## Chlamydomonas reinhardtii RAP domain-containing protein (CHLRE_15g638450v5)

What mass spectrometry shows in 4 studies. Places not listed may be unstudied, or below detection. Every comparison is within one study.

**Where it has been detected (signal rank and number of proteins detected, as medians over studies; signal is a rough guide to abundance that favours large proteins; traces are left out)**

  cultured cells | no. 3900 of 9200 (2 studies, 3300 to 4600)

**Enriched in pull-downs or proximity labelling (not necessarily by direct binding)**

  HA-tagged uL5 pull-down (chloramphenicol) vs untagged control pull-down, in anti-HA pull-downs from Chlamydomonas reinhardtii cells: quantified only in uL5 chloramphenicol (n=3)
  HA-tagged uS3 pull-down (chloramphenicol) vs wild-type untagged control pull-down, in anti-HA pull-downs from Chlamydomonas reinhardtii cells: quantified only in uS3 chloramphenicol (n=3)
  uL5c-HA pull-down vs untagged control, both at 25 °C, in anti-HA pull-downs of plastid ribosomes (uL5c-HA) from Chlamydomonas reinhardtii CC-1690 cells vs anti-HA pull-downs from Chlamydomonas reinhardtii CC-1690 cells without HA-tagged protein: quantified only in L5-HA 25C (n=3)